**DNA repair protein XRCC1 (Xrcc1) in Mus musculus**

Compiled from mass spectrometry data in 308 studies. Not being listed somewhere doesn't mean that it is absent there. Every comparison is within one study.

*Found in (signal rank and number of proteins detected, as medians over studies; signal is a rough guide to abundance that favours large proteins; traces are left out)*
- primary neurons [#360 of 9200 (1 study)]
- round spermatids [#1300 of 6100 (2 studies, 890 to 1700)]
- heart left ventricle [#1100 of 4700 (2 studies, 800 to 1500)]
- spermatocytes [#1500 of 7000 (1 study)]
- hepatoma cells [#1600 of 8600 (1 study)]
- lymph node T cells [#1500 of 7000 (1 study)]
- spinal cord macrophages [#1600 of 8400 (1 study)]
- MEF cells [#1300 of 5100 (1 study)]
- mIMCD-3 cells [#1400 of 5100 (2 studies, 1300 to 1400)]
- anterior presomitic mesoderm [#1700 of 7500 (1 study)]
- spermatogonia [#1500 of 5900 (2 studies, 1200 to 1900)]
- somites [#1700 of 7500 (1 study)]
- posterior presomitic mesoderm [#1700 of 7400 (1 study)]
- induced regulatory T cells [#1200 of 3800 (1 study)]
- oocytes [#1400 of 4800 (2 studies, 490 to 2300)]
- bone marrow inflammatory monocytes [#1700 of 6700 (1 study)]
- neural progenitor cells [#1400 of 4600 (2 studies, 1300 to 1500)]
- E0771 cells [#1700 of 6000 (1 study)]
- CGR8 cells [#1700 of 6000 (1 study)]
- kidney tubules [#1600 of 5600 (1 study)]
- glomerular endothelial cells [#1400 of 4000 (1 study)]
- pluripotent stem cells [#1900 of 7000 (1 study)]
- BMA3.1A7 cells [#1700 of 5500 (1 study)]
- LLC cells [#1700 of 5500 (1 study)]
- T cells [#1900 of 6800 (2 studies, 1800 to 2000)]
- neocortex [#1700 of 5100 (1 study)]
- immortalized bone marrow-derived macrophages [#1600 of 4400 (5 studies, 1300 to 2500)]
- testis [#2000 of 6600 (6 studies, 1500 to 2800)]
- cancer-associated fibroblasts [#1800 of 5500 (1 study)]
- blood progenitor cells [#2300 of 8300 (1 study)]
- B16 cells [#1900 of 5600 (1 study)]
- gastruloids [#1800 of 5000 (1 study)]
- blastocyst [#1700 of 4400 (3 studies, 1300 to 1800)]
- forebrain excitatory neurons [#1800 of 4700 (1 study)]
- head [#2000 of 5800 (1 study)]
- bone marrow pro/pre-B cells [#1700 of 4200 (1 study)]
- embryo [#2000 of 5700 (1 study)]
- mast cells [#2200 of 6600 (1 study)]
- CD8+ T cells [#2300 of 6700 (11 studies, middle half 1900 to 2500)]
- ovary [#2300 of 6900 (2 studies, 1600 to 3000)]
- Neuro-2a cells [#2300 of 6900 (3 studies, 1400 to 2800)]
- inhibitory forebrain neurons [#1800 of 3800 (1 study)]
- J774A.1 cells [#2200 of 5900 (1 study)]
- RAW264.7 cells [#2100 of 5100 (4 studies, 1700 to 3000)]
- embryonic stem cells [#2100 of 5000 (24 studies, middle half 1800 to 2500)]
- activated CD4+ T cells [#2100 of 4800 (1 study)]
- leukemia stem cells [#2300 of 6100 (2 studies, 2000 to 2600)]
- preCFU-E bone marrow progenitors [#2000 of 4400 (1 study)]
- activated B cells [#2600 of 7800 (2 studies, 2400 to 2900)]
- muscle stem cells [#2300 of 5900 (2 studies, 1400 to 3200)]
- B cells [#2500 of 6800 (2 studies, 2300 to 2600)]
- thymus [#2700 of 7900 (2 studies, 2500 to 2900)]
- CD4+ T cells [#2600 of 7100 (7 studies, 1200 to 2800)]
- LM3 cells [#2300 of 5800 (1 study)]
- B16-F10 cells [#2700 of 7400 (1 study)]
- immortalized macrophages [#1800 of 3400 (2 studies, 1200 to 2500)]
- preMegE bone marrow progenitors [#2100 of 4200 (1 study)]
- lung fibroblasts [#2700 of 7100 (1 study)]
- Th17 cells [#2500 of 6000 (1 study)]
- Ba/F3 cells [#2400 of 5300 (2 studies, 2300 to 2400)]
- IMG microglial cells [#2800 of 7700 (2 studies, 2700 to 3000)]
- spinal cord neural stem cells [#2400 of 5400 (1 study)]
- embryonic cerebral cortex [#2600 of 6200 (2 studies, 2500 to 2700)]
- MutuDC cells [#2600 of 6400 (1 study)]
- neural stem cells [#2100 of 4000 (3 studies, 2100 to 2700)]
- embryonic fibroblasts [#2700 of 6600 (16 studies, middle half 2500 to 3500)]
- naive CD8+ T cells [#2300 of 4700 (2 studies)]
- Th2 cells [#2800 of 7200 (2 studies, 2200 to 3400)]
- neuroblastoma tumor [#3000 of 8200 (2 studies, 3000 to 3100)]
- cortical neurons (Mus musculus with West Nile virus) [#2300 of 4800 (1 study)]
- full-grown oocytes [#2200 of 4200 (1 study)]
- kidney medullary cells [#2200 of 4200 (1 study)]
- AML cells [#2600 of 5600 (1 study)]
- embryo head [#3000 of 7400 (1 study)]
- BV-2 cells [#2700 of 6200 (3 studies, 1500 to 4000)]
- AML12 cells [#2600 of 5600 (2 studies, 2100 to 3200)]
- olfactory bulb [#2500 of 5200 (2 studies, 1100 to 3900)]
- intestine [#2700 of 6000 (2 studies, 2700 to 2800)]
- kidney [#2900 of 6300 (6 studies, 1200 to 3800)]
- spleen B cells [#2800 of 5900 (2 studies, 2200 to 3400)]
- glomerulus [#2900 of 6200 (2 studies, 2500 to 3200)]
- cortical neurons [#2800 of 5800 (6 studies, 1500 to 4500)]
- marginal zone B cells [#2600 of 4900 (1 study)]
- splenic marginal zone B cells [#2600 of 4900 (1 study)]
- KP-1 cells [#2200 of 3600 (1 study)]
- intestinal crypts [#2400 of 4100 (1 study)]
- femur [#3000 of 6200 (1 study)]
- bone marrow [#3300 of 7600 (2 studies, 3200 to 3300)]
- small cell lung cancer cells [#2800 of 5700 (1 study)]
- NIH-3T3 cells [#3000 of 6200 (4 studies, 1600 to 3300)]
- large intestine [#3200 of 7300 (1 study)]
- lung tumor [#2500 of 4400 (1 study)]
- pelvis [#3000 of 6100 (1 study)]
- CLU177 cells [#2500 of 4100 (1 study)]
- mini-oocytes [#3000 of 6000 (1 study)]
- Paneth cells [#2600 of 4600 (1 study)]
- tenocytes [#3000 of 6200 (1 study)]
- cytotoxic T cells [#3100 of 6600 (5 studies, 2700 to 3400)]
- glomeruli [#3800 of 9700 (1 study)]
- Paneth cells (Mus musculus with Salmonella enterica) [#2600 of 4600 (1 study)]
- KPK cells [#2400 of 3700 (1 study)]
- nucleus pulposus [#2600 of 4300 (1 study)]
- GT1-7 cells [#2600 of 4200 (1 study)]
- colon epithelium (Mus musculus with Citrobacter rodentium) [#3200 of 6300 (1 study)]
- stomach [#3600 of 7700 (2 studies, 3100 to 4000)]
- MII oocytes [#2900 of 5200 (2 studies, 2600 to 3300)]
- spleen [#3600 of 7800 (8 studies, middle half 3300 to 3900)]
- forearm bone [#3300 of 6400 (1 study)]
- neural retina [#3200 of 6200 (2 studies, 2800 to 3700)]
- lineage-negative bone marrow cells [#2600 of 4000 (1 study)]
- microglia [#3500 of 7200 (4 studies, 1500 to 5400)]
- bone marrow monocytes [#2700 of 4100 (1 study)]
- skeletal muscle [#3000 of 5100 (2 studies, 2300 to 3700)]
- intestinal epithelial cells [#3600 of 7300 (1 study)]
- C2C12 cells [#3300 of 6100 (2 studies, 2800 to 3800)]
- prefrontal cortex [#3000 of 5100 (1 study)]
- cerebellum [#3300 of 6000 (4 studies, 1800 to 3700)]
- lung [#3400 of 6300 (5 studies, 2200 to 6000)]
- retina [#3300 of 5900 (6 studies, 1900 to 4200)]
- paw skin [#3600 of 6900 (2 studies)]
- colon epithelial cells [#3600 of 6800 (3 studies, 3300 to 3600)]
- bone marrow-derived macrophages [#3700 of 7100 (4 studies, 3400 to 4300)]
- hepatocytes [#3700 of 7100 (2 studies, 3500 to 3800)]
- gonadal adipose tissue [#3500 of 6400 (1 study)]
- heart [#3100 of 4900 (3 studies, 2300 to 4200)]
- iKras PDAC cells [#3200 of 5100 (1 study)]
- pancreatic cancer organoids [#3200 of 5100 (1 study)]
- fibroblasts [#3600 of 6400 (2 studies, 2200 to 4900)]
- primary myoblasts [#3200 of 5000 (2 studies, 2700 to 3600)]
- podocytes [#3900 of 7400 (1 study)]
- pancreas [#4000 of 7900 (1 study)]
- spinal cord [#3800 of 6900 (1 study)]
- spinal cord stem cell cultures [#3200 of 4900 (1 study)]
- ML-1 cells [#3900 of 7000 (1 study)]
- retinal progenitor cells [#3200 of 4700 (1 study)]
- hematopoietic progenitor cells [#3800 of 6600 (1 study)]
- subcutaneous white adipose tissue [#3700 of 6100 (1 study)]
- colon [#4400 of 8200 (4 studies, 2800 to 5900)]
- pancreatic cancer cells [#4100 of 7100 (1 study)]
- brain [#4200 of 7600 (8 studies, middle half 3700 to 4900)]
- Hepa 1-6 cells [#3800 of 6100 (2 studies, 3100 to 4500)]
- lung adenocarcinoma cells [#3600 of 5500 (1 study)]
- intestinal organoids [#3600 of 5300 (2 studies, 3000 to 4100)]
- astrocytes [#4100 of 6800 (2 studies, 4000 to 4100)]
- brain endothelial cells [#4200 of 7200 (1 study)]
- γδT17 cells [#3900 of 6100 (1 study)]
- sciatic nerve [#3800 of 5900 (2 studies, 2800 to 4900)]
- pancreatic epithelial cells [#3700 of 5400 (1 study)]
- forebrain [#4400 of 7600 (1 study)]
- bEnd.3 cells [#3800 of 5600 (1 study)]
- liver [#4200 of 6500 (20 studies, middle half 3600 to 4600)]
- N9 microglia [#4200 of 6300 (1 study)]
- MH22a cells [#4200 of 6300 (1 study)]
- NSC-34 cells [#4300 of 6300 (1 study)]
- peritoneal macrophages [#4500 of 6800 (1 study)]
- dorsal root ganglion [#5400 of 8800 (2 studies, 4600 to 6200)]
- striatum [#5100 of 7700 (2 studies, 4200 to 6000)]
- gonadal white adipocytes [#5100 of 7600 (1 study)]
- hippocampal neurons [#5300 of 8000 (1 study)]
- MIN6 cells [#5500 of 8300 (1 study)]
- kidney glomerulus [#5900 of 8800 (1 study)]

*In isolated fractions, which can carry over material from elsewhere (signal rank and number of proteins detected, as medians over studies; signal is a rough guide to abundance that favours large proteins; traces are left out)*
- pachytene/diplotene/diakinesis spermatocytes, chromatin [#290 of 2000 (1 study)]
- embryonic fibroblasts, chromatin gradient fraction 4 [#370 of 1900 (1 study)]
- early differentiated embryonic stem cells, chromatin [#560 of 4200 (1 study)]
- leptotene/zygotene spermatocytes, chromatin [#360 of 1700 (1 study)]
- embryonic stem cells, nuclear extract [#600 of 3200 (2 studies, 520 to 670)]
- epiblast stem cells, chromatin [#780 of 4000 (1 study)]
- embryonic stem cells, chromatin [#750 of 3500 (5 studies, 520 to 920)]
- embryonic stem cells, nucleus [#1100 of 4200 (3 studies, 580 to 1200)]

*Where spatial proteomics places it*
- nucleus, including nuclear pore complex [cortical neurons]
- nuclear pore complex/nuclear [primary neurons]
- nucleus [liver]
- nuclear chromatin [E14TG2a cells]
- chromatin [E14TG2a cells]

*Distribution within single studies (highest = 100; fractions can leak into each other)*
- glomerular endothelial cells 100
- kidney 100, liver 53, brain 32
- blastocyst 100, morula 56, MII oocytes 33, 8-cell embryo 33, down to late 2-cell embryo 16
- microglia 100, BV-2 cells 62, cultured microglia 12
- kidney 100, brain 55, liver 54
- fractions of neural stem cells: nucleus 100, whole 27, cytosol 26
- cerebellum 100, olfactory bulb 67, tectum 63, septum 55, down to frontal cortex 40

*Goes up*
- 8-cell embryo vs 4-cell embryo, in mouse oocytes and preimplantation embryos: 1.8x (n=3)
- blastocyst vs full-grown oocyte, in blastocysts from C57BL/6J female x PWK/PhJ male mice, cultured in vitro from 8-cell embryos vs full-grown oocytes of C57BL/6J female mice: 5.2x (n=2)
- 2i + LIF medium vs serum + LIF medium, in chromatin purified by SPACE from 46C mouse embryonic stem cells: 1.5x (n=2)
- Ndufs4 knockout vs non-targeting control, in allograft tumors of mouse melanoma cells grown in C57BL/6 mice: 1.5x (n=4)
- morula vs 8-cell embryo, in mouse oocytes and preimplantation embryos: 1.7x (n=3)
- 24 h 2D culture of primary hepatocytes vs whole liver, in primary hepatocytes isolated from liver of adult male C57BL/6NTac mice and 2D-cultured vs liver of adult male C57BL/6NTac mice: 1.7x (n=8)

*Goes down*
- activated vs naive, in primary B cells from mouse lymph nodes: 1.6x (n=3)
- 4 weeks vs 1 week of age, in brain of C57BL/6J mice: 1.8x (n=9)
- interferon gamma vs untreated, in cultured Kras-driven mouse cancer cells (PMXS vector control line): 1.4x (n=3)
- differentiated enterocyte-like state (Wnt inhibition with IWP-2) vs crypt-like state (Wnt stimulation with CHIR99021), in mini-gut organoids grown from mouse Lgr5+ intestinal stem cells in Matrigel: 2.3x (n=3)
- differentiated (Wnt inhibition, IWP-2) vs crypt-like (Wnt stimulation, CHIR99021), in mini-gut organoids grown in Matrigel from mouse Lgr5+ intestinal stem cells: 2.1x (n=3)
- 4 weeks vs 1 week of age, in kidney of C57BL/6J mice: 1.9x (n=10)
- valinomycin vs vehicle, in mouse NIH-3T3 fibroblasts: 2.1x (n=3)
- postnatal day 5 vs day 2, in oocytes isolated from mouse ovaries: 1.6x (n=6)
- postnatal day 15 vs day 10, in oocytes isolated from mouse ovaries: 1.6x (n=6)
- 14-week-old vs 4-week-old females, in sciatic nerve of C57BL/6J mice: 3.4x (n=3)

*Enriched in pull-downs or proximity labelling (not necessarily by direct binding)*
- anti-beta-catenin pull-down vs IgG control pull-down, in Ikzf1/Ikzf3 knockout cells, in BCR-ABL1 transformed mouse pre-B leukemia cells with Ikzf1 and Ikzf3 dual CRISPR knockout, anti-beta-catenin pull-downs vs BCR-ABL1 transformed mouse pre-B leukemia cells with Ikzf1 and Ikzf3 dual CRISPR knockout, anti-IgG control pull-downs: quantified only in KO beta-catenin IP (n=3)
- EdU pulse-chase (2 h) vs DMSO control with 2 h chase, in streptavidin pull-downs of EdU-labelled DNA-bound proteins from murine polyomavirus-infected C57 mouse embryonic fibroblasts: quantified only in Chase EdU (n=5)
- Mta2-GFP pull-down vs untagged control pull-down, both after Mbd3 deletion, in anti-GFP pull-downs from nuclear extracts of mouse E14 embryonic stem cells: quantified only in Mta2 bait Mbd3 deleted (n=3, technical repeats)
- TAF3 reader-BASU pull-down vs nuclear BASU alone, in streptavidin pull-downs of nuclear lysates from mouse embryonic stem cells expressing BASU-tagged constructs: 2.9x (n=4)
- full-length ZFP57-TurboID pull-down vs TurboID alone, in streptavidin pull-downs of biotinylated proteins from nuclei of mouse embryonic stem cells: 6.1x (n=4)
- EU-labelled vs no-EU control, 6 h of NANOG degradation, in EU-RNA click-chemistry pull-downs from mouse embryonic stem cells: quantified only in EU 6 h (n=3)
- MCM2-TurboID pull-down vs control, in streptavidin pull-downs of biotinylated proteins from S-phase synchronized mouse NIH3T3 cells: quantified only in MCM2 (n=2)

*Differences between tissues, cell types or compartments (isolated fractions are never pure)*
- cerebellum vs frontal cortex, in Mus musculus: 2.4x higher (n=8)
- kidney vs brain, in Mus musculus: 3.1x higher (n=2)
- kidney vs brain, in Mus musculus: 1.8x higher (n=2)
- lung vs liver, ZT7, in Mus musculus nuclear extract: 3x lower (n=3)
- nucleus vs whole cell input, in mouse neural stem cells: 3.7x higher (n=4)
- nucleus vs cytosol, in mouse neural stem cells: 3.8x higher (n=4)
- podocytes vs endothelial cells, in Mus musculus: quantified only in endothelial (n=5)
- exosomes vs parental cell lysate, in Mus musculus T-cell blasts: 11x higher (n=3)

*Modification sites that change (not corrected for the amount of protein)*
- S228 phosphorylation (Q60596): Dp1Tyb (three Dyrk1a copies) vs Dp1Tyb with Dyrk1a reduced to two copies, in embryonic hearts of E13.5 mice: 1.3x lower (n=5)
- S228 phosphorylation (Q60596): full-length Fgfr2 overexpression vs GFP, in mouse NMuMG mammary epithelial cells stably expressing the indicated construct: 1.7x lower (n=4)
- S228 phosphorylation (Q60596): Fgfr2 lacking exon 18 overexpression vs GFP, in mouse NMuMG mammary epithelial cells stably expressing the indicated construct: 1.9x lower (n=4)
- S446 phosphorylation (Q60596): HBSS starvation (1 h) vs fed DMEM, in ULK1-re-expressing cells, in ULK1/ULK2 double knockout mouse embryonic fibroblasts: 1.6x higher (n=5)
- S446 phosphorylation (Q60596): day 3 vs day 1 after plating, wild-type Erk1, in mouse NIH3T3 cell clones stably expressing human Erk1: 3.8x lower (n=3)
- S446 phosphorylation (Q60596): BVD-523 vs no inhibitor, wild-type Erk1, day 3, in mouse NIH3T3 cell clones stably expressing human Erk1: 5.3x higher (n=3)
- S460 phosphorylation (Q60596): 32 °C vs 37 °C, both in 350 mOsm/l medium, in quiescent primary lung fibroblasts from mice, grown to confluence in culture: 1.9x higher (n=2)
- S467 and/or T469 phosphorylation (Q60596): 32 °C vs 37 °C, both in 350 mOsm/l medium, in quiescent primary lung fibroblasts from mice, grown to confluence in culture: 1.6x higher (n=2)
- S484 phosphorylation (Q60596): EPO vs untreated, wild-type JAK2, in mouse Ba/F3 pro-B cells expressing JAK2: 1.8x higher (n=4)
- S484 phosphorylation (Q60596): ruxolitinib and EPO vs EPO alone, wild-type JAK2, in mouse Ba/F3 pro-B cells expressing JAK2: 1.8x lower (n=4)